# Acvr1 Activin receptor type-1, Mus musculus

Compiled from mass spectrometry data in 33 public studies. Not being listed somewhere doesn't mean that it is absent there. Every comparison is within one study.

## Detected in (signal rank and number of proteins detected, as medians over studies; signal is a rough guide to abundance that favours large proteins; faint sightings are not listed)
muscle stem cells; rank 2300 of 6900 (1 study)
striatum; rank 3600 of 8800 (1 study)
cortical astrocytes; rank 3100 of 6500 (1 study)
Hepa 1-6 cells; rank 3500 of 7800 (1 study)
C2C12 cells; rank 3500 of 7200 (1 study)
kidney glomerulus; rank 4000 of 8800 (1 study)
cerebral cortex; rank 3600 of 6300 (1 study)
IMG microglial cells; rank 4200 of 8300 (1 study)
ML-1 cells; rank 4000 of 7000 (1 study)
NIH-3T3 cells; rank 4200 of 6800 (1 study)
embryonic fibroblasts; rank 4700 of 8200 (5 studies, 1900 to 5600)
hippocampal neurons; rank 4600 of 8000 (1 study)
cortex; rank 4300 of 6700 (1 study)
tenocytes; rank 4200 of 6200 (1 study)
thoracic aorta; rank 4800 of 7900 (1 study)
brain; rank 5000 of 8400 (2 studies, 4900 to 5100)
pancreatic islets; rank 5200 of 8500 (2 studies, 4900 to 5500)
glomeruli; rank 5600 of 9700 (1 study)
primary neurons; rank 5600 of 9200 (1 study)
fibroblasts; rank 5300 of 7900 (1 study)

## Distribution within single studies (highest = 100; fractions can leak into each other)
fractions of 4T1 cells: small extracellular vesicles 100, motile vesicles 22, blebbisomes 9, large extracellular vesicles 8, down to 2800 g pellet 7

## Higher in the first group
membrane fraction of bone marrow cells from INR leukemic mice cultured ex vivo; methyl beta-cyclodextrin (24 h) vs vehicle: 1.6-fold (n=3)
mouse EPP2 pancreatic cancer cells with doxycycline-induced Cas9; Elp3 knockout vs control, both with 50 nM rapamycin: 1.8-fold (n=5)
lung tissue of mice; bleomycin-induced fibrosis at day 28 vs healthy day 0: 1.9-fold (n=4)
neocortex lysate of CD-1 mice; E15.5 vs E14: 1.6-fold (n=3)

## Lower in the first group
mouse embryonic fibroblasts and early iPSC colonies during reprogramming with Yamanaka factors; CYLD-deficient vs wild-type, day 4 of reprogramming: 1.7-fold (n=3)
mouse embryonic fibroblasts and early iPSC colonies during reprogramming with Yamanaka factors; day 3 vs day 0 of reprogramming, wild-type: 3.6-fold (n=3)
mouse embryonic fibroblasts and early iPSC colonies during reprogramming with Yamanaka factors; day 3 vs day 0 of reprogramming, CYLD-deficient: 6.8-fold (n=3)
allograft tumors of mouse melanoma cells grown in C57BL/6 mice; Ndufs4 knockout vs non-targeting control: 1.8-fold (n=4)

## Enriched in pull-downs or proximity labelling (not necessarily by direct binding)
anti-HA lysosome immunoprecipitates from mouse Neuro-2a neuroblastoma cells; TMEM192-3xHA anti-HA LysoIP vs untagged background, cells expressing human APOE4: 17000-fold (n=3)

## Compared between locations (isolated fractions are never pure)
extracellular vesicles from mouse 4T1 breast cancer cells; MoVes vs small EVs: 4-fold lower (n=3)